## Protein translocase subunit SecA (secA) in Phaeodactylum tricornutum

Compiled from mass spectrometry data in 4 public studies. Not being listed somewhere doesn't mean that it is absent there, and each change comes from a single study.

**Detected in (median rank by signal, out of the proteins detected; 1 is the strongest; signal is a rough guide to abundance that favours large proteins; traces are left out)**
- cultured cells (Phaeodactylum tricornutum with Marinobacter sp.)	no. 470 of 4300 (1 study)
- cultured cells (Phaeodactylum tricornutum with Rhodophyticola sp.)	no. 500 of 4600 (1 study)
- cultured cells	no. 480 of 3100 (4 studies, 260 to 1400)

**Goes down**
- nitrogen starvation (no nitrate) vs nitrogen-rich medium, 7 days — cultured Phaeodactylum tricornutum cells — 6.4× (n=3)